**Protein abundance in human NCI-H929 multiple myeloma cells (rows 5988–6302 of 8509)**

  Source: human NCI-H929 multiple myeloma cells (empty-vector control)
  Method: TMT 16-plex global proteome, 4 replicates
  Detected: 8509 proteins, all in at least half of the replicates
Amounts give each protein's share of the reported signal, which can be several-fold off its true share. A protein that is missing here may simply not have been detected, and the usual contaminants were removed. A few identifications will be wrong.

FBXL4 (F-box/LRR-repeat protein 4): 25 ppm; AGPAT1 (1-acyl-sn-glycerol-3-phosphate acyltransferase alpha): 25 ppm; RRAGB (Ras-related GTP-binding protein B): 25 ppm; PRTFDC1 (Phosphoribosyltransferase domain-containing protein 1): 25 ppm; CHMP3 (Charged multivesicular body protein 3): 25 ppm; PYGL (Glycogen phosphorylase, liver form): 25 ppm; MRM2 (rRNA methyltransferase 2, mitochondrial): 25 ppm; THAP4 (Peroxynitrite isomerase THAP4): 25 ppm; STXBP6 (Syntaxin-binding protein 6): 25 ppm; AIDA (Axin interactor, dorsalization-associated protein): 25 ppm; ANAPC16 (Anaphase-promoting complex subunit 16): 25 ppm; ENTPD4 (Ectonucleoside triphosphate diphosphohydrolase 4): 25 ppm; PDE7A (High affinity 3',5'-cyclic-AMP phosphodiesterase 7A): 25 ppm; AP3B2 (AP-3 complex subunit beta-2): 25 ppm; BCL9L (B-cell CLL/lymphoma 9-like protein): 25 ppm; ANKRD13A (Ankyrin repeat domain-containing protein 13A): 25 ppm; MCEE (Methylmalonyl-CoA epimerase, mitochondrial): 25 ppm; OSTM1 (Osteopetrosis-associated transmembrane protein 1): 25 ppm; CFAP97 (Cilia- and flagella-associated protein 97): 25 ppm; SLC25A32 (Solute carrier family 25 member 32): 25 ppm; CCZ1B/CCZ1 (Vacuolar fusion protein CCZ1 homolog B): 25 ppm.
MEA1 (Male-enhanced antigen 1): 25 ppm; NRF1 (Nuclear respiratory factor 1): 24 ppm; UBE2H (Ubiquitin-conjugating enzyme E2 H): 24 ppm; MIER1 (Mesoderm induction early response protein 1): 24 ppm; SEPHS2 (Selenide, water dikinase 2): 24 ppm; TBC1D22A (TBC1 domain family member 22A): 24 ppm; TLE1 (Transducin-like enhancer protein 1): 24 ppm; RNF121/RNF175 (E3 ubiquitin ligase RNF121): 24 ppm; SMYD5 (Protein-lysine N-trimethyltransferase SMYD5): 24 ppm; SCAP (Sterol regulatory element-binding protein cleavage-activating protein): 24 ppm; VLDLR (Very low-density lipoprotein receptor): 24 ppm; SURF1 (Surfeit locus protein 1): 24 ppm; RBMXL1 (RNA binding motif protein, X-linked-like-1): 24 ppm; MIB2 (E3 ubiquitin-protein ligase MIB2): 24 ppm; ZNF184 (Zinc finger protein 184): 24 ppm; MCOLN1 (Mucolipin-1): 24 ppm; RTN3 (Reticulon-3): 24 ppm; C1GALT1C1 (C1GALT1-specific chaperone 1): 24 ppm; WDTC1 (WD and tetratricopeptide repeats protein 1): 24 ppm; WBP2 (WW domain-binding protein 2): 24 ppm; ASB6 (Ankyrin repeat and SOCS box protein 6): 24 ppm.
C3orf33 (Protein C3orf33): 24 ppm; ARL8B (ADP-ribosylation factor-like protein 8B): 24 ppm; C1orf198 (Uncharacterized protein C1orf198): 24 ppm; SLC6A9 (Sodium- and chloride-dependent glycine transporter 1): 24 ppm; HEATR3 (HEAT repeat-containing protein 3): 24 ppm; ZNF593 (Zinc finger protein 593): 24 ppm; MDFIC (MyoD family inhibitor domain-containing protein): 24 ppm; LPCAT2 (Lysophosphatidylcholine acyltransferase 2): 24 ppm; POLR3K (DNA-directed RNA polymerase III subunit RPC10): 24 ppm; BAP1 (Ubiquitin carboxyl-terminal hydrolase BAP1): 24 ppm; MTHFSD (Methenyltetrahydrofolate synthase domain-containing protein): 24 ppm; PLCL2 (Inactive phospholipase C-like protein 2): 24 ppm; GOLT1B (Vesicle transport protein GOT1B): 24 ppm; PTPN7 (Tyrosine-protein phosphatase non-receptor type 7): 24 ppm; PHF1 (PHD finger protein 1): 24 ppm; TPRKB (EKC/KEOPS complex subunit TPRKB): 24 ppm; UNC119B (Protein unc-119 homolog B): 24 ppm; TM2D3 (TM2 domain-containing protein 3): 24 ppm; PCLAF (PCNA-associated factor): 24 ppm; BCL2L1 (Bcl-2-like protein 1): 24 ppm; HEMK2 (Methyltransferase HEMK2): 24 ppm.
ZBTB14 (Zinc finger and BTB domain-containing protein 14): 24 ppm; EPN2 (Epsin-2): 24 ppm; CRTC3 (CREB-regulated transcription coactivator 3): 24 ppm; ZNF142 (Zinc finger protein 142): 24 ppm; CD276 (CD276 antigen): 24 ppm; PROSER1 (Proline and serine-rich protein 1): 24 ppm; ZFYVE21 (Zinc finger FYVE domain-containing protein 21): 24 ppm; COQ6 (Ubiquinone biosynthesis monooxygenase COQ6, mitochondrial): 24 ppm; CLIC2 (Chloride intracellular channel protein 2): 24 ppm; TMEM120A (Transmembrane protein 120A): 24 ppm; MOB2 (MOB kinase activator 2): 24 ppm; RAB23 (Ras-related protein Rab-23): 24 ppm; PREX1 (Phosphatidylinositol 3,4,5-trisphosphate-dependent Rac exchanger 1 protein): 24 ppm; SLC35F2 (Solute carrier family 35 member F2): 24 ppm; PLXNB1 (Plexin-B1): 24 ppm; CERS4 (Ceramide synthase 4): 24 ppm; ETV6 (Transcription factor ETV6): 24 ppm; BAIAP2L1 (BAR/IMD domain-containing adapter protein 2-like 1): 24 ppm; AKR7A2 (Aflatoxin B1 aldehyde reductase member 2): 24 ppm; SIRT7 (NAD-dependent protein deacetylase sirtuin-7): 24 ppm; FBRS (Probable fibrosin-1): 24 ppm.
ST7 (Suppressor of tumorigenicity 7 protein): 24 ppm; LCMT2 (tRNA wybutosine-synthesizing protein 4): 24 ppm; TMEM63B (Mechanosensitive cation channel TMEM63B): 24 ppm; SLC35F6 (Solute carrier family 35 member F6): 24 ppm; TFEB (Transcription factor EB): 24 ppm; TIMM9 (Mitochondrial import inner membrane translocase subunit Tim9): 24 ppm; PRICKLE3 (Prickle planar cell polarity protein 3): 24 ppm; PIP4P1 (Type 1 phosphatidylinositol 4,5-bisphosphate 4-phosphatase): 24 ppm; E2F4 (Transcription factor E2F4): 24 ppm; ACYP1 (Acylphosphatase-1): 24 ppm; RASSF7 (Ras association domain-containing protein 7): 24 ppm; STX3 (Syntaxin-3): 24 ppm; ABLIM1 (Actin-binding LIM protein 1): 24 ppm; PPP4C (Serine/threonine-protein phosphatase 4 catalytic subunit): 24 ppm; HYI (Putative hydroxypyruvate isomerase): 24 ppm; HIPK2 (Homeodomain-interacting protein kinase 2): 24 ppm; BHLHA15 (Class A basic helix-loop-helix protein 15): 23 ppm; LRIG1 (Leucine-rich repeats and immunoglobulin-like domains protein 1): 23 ppm; PPP2CA (Serine/threonine-protein phosphatase 2A catalytic subunit alpha isoform): 23 ppm; STARD5 (StAR-related lipid transfer protein 5): 23 ppm; KAT2A (Histone acetyltransferase KAT2A): 23 ppm.
VPS26C (Vacuolar protein sorting-associated protein 26C): 23 ppm; LDB1 (LIM domain-binding protein 1): 23 ppm; CCDC85B (Coiled-coil domain-containing protein 85B): 23 ppm; POC1B (POC1 centriolar protein homolog B): 23 ppm; CDK8 (Cyclin-dependent kinase 8): 23 ppm; RMI1 (RecQ-mediated genome instability protein 1): 23 ppm; IL4I1 (L-amino-acid oxidase): 23 ppm; RUNX3 (Runt-related transcription factor 3): 23 ppm; PIK3CD (Phosphatidylinositol 4,5-bisphosphate 3-kinase catalytic subunit delta isoform): 23 ppm; ZNF526 (Zinc finger protein 526): 23 ppm; ZNF460 (Zinc finger protein 460): 23 ppm; FAR1 (Fatty acyl-CoA reductase 1): 23 ppm; PPM1K (Protein phosphatase Mn(2+)-dependent 1K): 23 ppm; FOXJ2 (Forkhead box protein J2): 23 ppm; GLIPR1 (Glioma pathogenesis-related protein 1): 23 ppm; JRK (Jerky protein homolog): 23 ppm; ADAT1 (tRNA-specific adenosine deaminase 1): 23 ppm; MGAT3 (Beta-1,4-mannosyl-glycoprotein 4-beta-N-acetylglucosaminyltransferase): 23 ppm; RPP40 (Ribonuclease P protein subunit p40): 23 ppm; TLK1 (Serine/threonine-protein kinase tousled-like 1): 23 ppm; WDR54 (WD repeat-containing protein 54): 23 ppm.
MAN1A2 (Mannosyl-oligosaccharide 1,2-alpha-mannosidase IB): 23 ppm; AKTIP (AKT-interacting protein): 23 ppm; CRADD (Death domain-containing protein CRADD): 23 ppm; DYM (Dymeclin): 23 ppm; RHOH (Rho-related GTP-binding protein RhoH): 23 ppm; STEAP3 (Metalloreductase STEAP3): 23 ppm; UBIAD1 (UbiA prenyltransferase domain-containing protein 1): 23 ppm; ZSWIM9 (Uncharacterized protein ZSWIM9): 23 ppm; TCF12 (Transcription factor 12): 23 ppm; CMIP (C-Maf-inducing protein): 23 ppm; COQ7 (NADPH-dependent 3-demethoxyubiquinone 3-hydroxylase, mitochondrial): 23 ppm; MINDY4 (Probable ubiquitin carboxyl-terminal hydrolase MINDY-4): 23 ppm; EOGT (EGF domain-specific O-linked N-acetylglucosamine transferase): 23 ppm; MBP (Myelin basic protein): 23 ppm; PTP4A2 (Protein tyrosine phosphatase type IVA 2): 23 ppm; ANKRD52 (Serine/threonine-protein phosphatase 6 regulatory ankyrin repeat subunit C): 23 ppm; ICAM5 (Intercellular adhesion molecule 5): 23 ppm; NDRG2 (Protein NDRG2): 23 ppm; TRAF7 (E3 ubiquitin-protein ligase TRAF7): 23 ppm; PITPNC1 (Cytoplasmic phosphatidylinositol transfer protein 1): 23 ppm; EMC7 (Endoplasmic reticulum membrane protein complex subunit 7): 23 ppm.
DMD (Dystrophin): 23 ppm; DNAJB9 (DnaJ homolog subfamily B member 9): 23 ppm; POLR2D (DNA-directed RNA polymerase II subunit RPB4): 23 ppm; CES2 (Cocaine esterase): 23 ppm; CTSF (Cathepsin F): 23 ppm; SMYD4 (Protein-lysine N-methyltransferase SMYD4): 23 ppm; SEPTIN8 (Septin-8): 23 ppm; S100A6 (Protein S100-A6): 23 ppm; CHM (Rab proteins geranylgeranyltransferase component A 1): 23 ppm; USF1 (Upstream stimulatory factor 1): 23 ppm; PLPP6 (Polyisoprenoid diphosphate/phosphate phosphohydrolase PLPP6): 23 ppm; PICK1 (PRKCA-binding protein): 23 ppm; FNIP1 (Folliculin-interacting protein 1): 23 ppm; PRKAB2 (5'-AMP-activated protein kinase subunit beta-2): 23 ppm; ATP1B1 (Sodium/potassium-transporting ATPase subunit beta-1): 23 ppm; PRR15 (Proline-rich protein 15): 23 ppm; COMMD8 (COMM domain-containing protein 8): 23 ppm; DNAJC25 (DnaJ homolog subfamily C member 25): 23 ppm; CNTN1 (Contactin-1): 23 ppm; MYNN (Myoneurin): 23 ppm; VPS25 (Vacuolar protein-sorting-associated protein 25): 23 ppm.
HPSE (Heparanase): 23 ppm; SLC15A4 (Solute carrier family 15 member 4): 23 ppm; DERL3 (Derlin-3): 23 ppm; RFX7 (DNA-binding protein RFX7): 23 ppm; TRAPPC1 (Trafficking protein particle complex subunit 1): 23 ppm; GGNBP2 (Gametogenetin-binding protein 2): 23 ppm; DGCR6L (Protein DGCR6L): 23 ppm; UBE2E1 (Ubiquitin-conjugating enzyme E2 E1): 23 ppm; C3orf38 (Uncharacterized protein C3orf38): 23 ppm; ZNF511 (Zinc finger protein 511): 23 ppm; DCTN3 (Dynactin subunit 3): 23 ppm; MTIF3 (Translation initiation factor IF-3, mitochondrial): 23 ppm; SCAMP2 (Secretory carrier-associated membrane protein 2): 23 ppm; UBL5 (Ubiquitin-like protein 5): 23 ppm; PLEKHG2 (Pleckstrin homology domain-containing family G member 2): 23 ppm; RIDA (2-iminobutanoate/2-iminopropanoate deaminase): 23 ppm; SLC12A6 (Solute carrier family 12 member 6): 23 ppm; LLGL2 (LLGL scribble cell polarity complex component 2): 23 ppm; ZNF146 (Zinc finger protein OZF): 23 ppm; SYNJ2BP-COX16 (Cytochrome c oxidase assembly protein COX16 homolog, mitochondrial): 23 ppm; LRRC8A (Volume-regulated anion channel subunit LRRC8A): 23 ppm.
ABI2 (Abl interactor 2): 23 ppm; TATDN3 (Deoxyribonuclease TATDN3): 23 ppm; EPHB2 (Ephrin type-B receptor 2): 23 ppm; FAM83G (Protein FAM83G): 23 ppm; FBXL12 (F-box/LRR-repeat protein 12): 23 ppm; RFT1 (Man(5)GlcNAc(2)-PP-dolichol translocation protein RFT1): 23 ppm; TIPIN (TIMELESS-interacting protein): 23 ppm; SMPD1 (Sphingomyelin phosphodiesterase): 22 ppm; GDPD1 (Lysophospholipase D GDPD1): 22 ppm; MAPDA (N6-Methyl-AMP deaminase): 22 ppm; FBXO5 (F-box only protein 5): 22 ppm; TGFB1 (Transforming growth factor beta-1 proprotein): 22 ppm; PABIR2 (PABIR family member 2): 22 ppm; MDM1 (Nuclear protein MDM1): 22 ppm; ZBTB24 (Zinc finger and BTB domain-containing protein 24): 22 ppm; ZDHHC6 (Palmitoyltransferase ZDHHC6): 22 ppm; SEL1L3 (Protein sel-1 homolog 3): 22 ppm; STK38L (Serine/threonine-protein kinase 38-like): 22 ppm; EAF2 (ELL-associated factor 2): 22 ppm; BCL10 (B-cell lymphoma/leukemia 10): 22 ppm; PPP1CC (Serine/threonine-protein phosphatase PP1-gamma catalytic subunit): 22 ppm.
PRPF38A (Pre-mRNA-splicing factor 38A): 22 ppm; ZMIZ1 (Zinc finger MIZ domain-containing protein 1): 22 ppm; PORCN (Protein-serine O-palmitoleoyltransferase porcupine): 22 ppm; ZC3H10 (Zinc finger CCCH domain-containing protein 10): 22 ppm; ZSCAN26 (Zinc finger and SCAN domain-containing protein 26): 22 ppm; HAUS2 (HAUS augmin-like complex subunit 2): 22 ppm; ARID5B (AT-rich interactive domain-containing protein 5B): 22 ppm; C12orf57 (Protein C10): 22 ppm; NET1 (Neuroepithelial cell-transforming gene 1 protein): 22 ppm; VMP1 (Vacuole membrane protein 1): 22 ppm; SULT1A1 (Sulfotransferase 1A1): 22 ppm; A6NM71 (PRA1 family protein): 22 ppm; NME6 (Nucleoside diphosphate kinase 6): 22 ppm; THEMIS (Protein THEMIS): 22 ppm; PAAT (ATPase PAAT): 22 ppm; RBSN (Rabenosyn-5): 22 ppm; DDA1 (DET1- and DDB1-associated protein 1): 22 ppm; C1GALT1 (Glycoprotein-N-acetylgalactosamine 3-beta-galactosyltransferase 1): 22 ppm; TRANK1 (TPR and ankyrin repeat-containing protein 1): 22 ppm; SLCO4A1 (Solute carrier organic anion transporter family member 4A1): 22 ppm; ATP5ME (ATP synthase F(0) complex subunit e, mitochondrial): 22 ppm.
RNF2 (E3 ubiquitin-protein ligase RING2): 22 ppm; REPS2 (RalBP1-associated Eps domain-containing protein 2): 22 ppm; SLC2A1 (Solute carrier family 2, facilitated glucose transporter member 1): 22 ppm; TMEM102 (Transmembrane protein 102): 22 ppm; ALKBH1 (Nucleic acid dioxygenase ALKBH1): 22 ppm; TEPSIN (AP-4 complex accessory subunit Tepsin): 22 ppm; FBXW7 (F-box/WD repeat-containing protein 7): 22 ppm; APOL6 (Apolipoprotein L6): 22 ppm; PODXL2 (Podocalyxin-like protein 2): 22 ppm; ACYP2 (Acylphosphatase-2): 22 ppm; AMOT (Angiomotin): 22 ppm; CACUL1 (CDK2-associated and cullin domain-containing protein 1): 22 ppm; AKAP10 (A-kinase anchor protein 10, mitochondrial): 22 ppm; RNF26 (E3 ubiquitin-protein ligase RNF26): 22 ppm; GCSH (Glycine cleavage system H protein, mitochondrial): 22 ppm; NAGPA (N-acetylglucosamine-1-phosphodiester alpha-N-acetylglucosaminidase): 22 ppm; PEX16 (Peroxisomal membrane protein PEX16): 22 ppm; CNTROB (Centrobin): 22 ppm; MPLKIP (M-phase-specific PLK1-interacting protein): 22 ppm; CA13 (Carbonic anhydrase 13): 22 ppm; RINL (Ras and Rab interactor-like protein): 22 ppm.
SLC9A1 (Sodium/hydrogen exchanger 1): 22 ppm; RIC8B (Chaperone Ric-8B): 22 ppm; TNFAIP8 (Tumor necrosis factor alpha-induced protein 8): 22 ppm; KIZ (Centrosomal protein kizuna): 22 ppm; PPTC7 (Protein phosphatase PTC7 homolog): 22 ppm; SNX16 (Sorting nexin-16): 22 ppm; ARL2 (ADP-ribosylation factor-like protein 2): 22 ppm; AP1G2 (AP-1 complex subunit gamma-like 2): 22 ppm; PACS2 (Phosphofurin acidic cluster sorting protein 2): 22 ppm; CASP4 (Caspase-4): 22 ppm; TXNDC15 (Thioredoxin domain-containing protein 15): 22 ppm; ZCCHC4 (rRNA N(6)-adenosine-methyltransferase ZCCHC4): 22 ppm; ARRDC1 (Arrestin domain-containing protein 1): 22 ppm; GNB1L (Guanine nucleotide-binding protein subunit beta-like protein 1): 22 ppm; CASP9 (Caspase-9): 22 ppm; SYTL1 (Synaptotagmin-like protein 1): 22 ppm; SAT2 (Thialysine N-epsilon-acetyltransferase): 22 ppm; TIMM10B (Mitochondrial import inner membrane translocase subunit Tim10 B): 22 ppm; NUDT2 (Bis(5'-nucleosyl)-tetraphosphatase [asymmetrical]): 22 ppm; GTF2H3 (General transcription factor IIH subunit 3): 22 ppm; ERO1B (ERO1-like protein beta): 22 ppm.
FADS3 (Fatty acid desaturase 3): 22 ppm; KHDRBS2 (KH domain-containing, RNA-binding, signal transduction-associated protein 2): 22 ppm; KLF16 (Krueppel-like factor 16): 22 ppm; ZBTB8OS (Protein archease): 22 ppm; RENBP (N-acylglucosamine 2-epimerase): 22 ppm; MELK (Maternal embryonic leucine zipper kinase): 22 ppm; PLPP1 (Phospholipid phosphatase 1): 22 ppm; TPM1 (Tropomyosin alpha-1 chain): 22 ppm; HMGXB3 (HMG domain-containing protein 3): 22 ppm; EEF1AKMT4/EEF1AKMT4-ECE2 (EEF1A lysine methyltransferase 4): 22 ppm; ESRRA (Steroid hormone receptor ERR1): 22 ppm; POLR3H (DNA-directed RNA polymerase III subunit RPC8): 22 ppm; POP4 (Ribonuclease P protein subunit p29): 22 ppm; CCDC71L (Coiled-coil domain-containing protein 71L): 22 ppm; CBLL1 (E3 ubiquitin-protein ligase Hakai): 22 ppm; COX18 (Cytochrome c oxidase assembly protein COX18, mitochondrial): 22 ppm; LIX1L (LIX1-like protein): 21 ppm; NUP58 (Nucleoporin p58/p45): 21 ppm; SNX15 (Sorting nexin-15): 21 ppm; TOMM40L (Mitochondrial import receptor subunit TOM40B): 21 ppm; HIF1AN (Hypoxia-inducible factor 1-alpha inhibitor): 21 ppm.
SFXN4 (Sideroflexin-4): 21 ppm; TEAD1 (Transcriptional enhancer factor TEF-1): 21 ppm; EPC2 (Enhancer of polycomb homolog 2): 21 ppm; PISD (Phosphatidylserine decarboxylase proenzyme, mitochondrial): 21 ppm; TMEM51 (Transmembrane protein 51): 21 ppm; COX19 (Cytochrome c oxidase assembly protein COX19): 21 ppm; SPRYD7 (SPRY domain-containing protein 7): 21 ppm; PTMS (Parathymosin): 21 ppm; GDAP2 (Ganglioside-induced differentiation-associated protein 2): 21 ppm; ITPRIP (Inositol 1,4,5-trisphosphate receptor-interacting protein): 21 ppm; KBTBD2 (Kelch repeat and BTB domain-containing protein 2): 21 ppm; ATF6B (Cyclic AMP-dependent transcription factor ATF-6 beta): 21 ppm; OGFOD2 (2-oxoglutarate and iron-dependent oxygenase domain-containing protein 2): 21 ppm; SESN2 (Sestrin-2): 21 ppm; RBIS (Ribosomal biogenesis factor): 21 ppm; DGUOK (Deoxyguanosine kinase, mitochondrial): 21 ppm; HDAC3 (Histone deacetylase 3): 21 ppm; FAM83B (Protein FAM83B): 21 ppm; DNAJC14 (DnaJ homolog subfamily C member 14): 21 ppm; ABCA3 (Phospholipid-transporting ATPase ABCA3): 21 ppm; YJU2B (Probable splicing factor YJU2B): 21 ppm.